UBE2NL Ubiquitin conjugating enzyme E2 N like (gene/pseudogene), Sus scrofa

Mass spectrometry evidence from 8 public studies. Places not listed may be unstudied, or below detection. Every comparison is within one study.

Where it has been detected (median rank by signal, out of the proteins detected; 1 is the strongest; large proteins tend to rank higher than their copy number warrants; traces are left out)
lung — rank 330 of 6100 (1 study)
distal colon — rank 280 of 3200 (1 study)
ileum — rank 290 of 3300 (1 study)
jejunum — rank 310 of 3500 (1 study)
proximal colon — rank 380 of 3500 (1 study)
duodenum — rank 400 of 3500 (1 study)
cecum — rank 430 of 3500 (1 study)
caudate nucleus — rank 540 of 5100 (1 study)
skeletal muscle — rank 430 of 3000 (1 study)
heart — rank 420 of 2400 (1 study)
cerebral cortex — rank 630 of 4600 (1 study)
stomach pylorus — rank 560 of 3000 (1 study)
anterior pituitary cells — rank 2000 of 6400 (1 study)
granulosa cells — rank 2000 of 3100 (1 study)

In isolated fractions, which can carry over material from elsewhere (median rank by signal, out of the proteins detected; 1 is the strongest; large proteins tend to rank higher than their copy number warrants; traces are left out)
seminal plasma, extracellular vesicles — rank 160 of 1700 (1 study)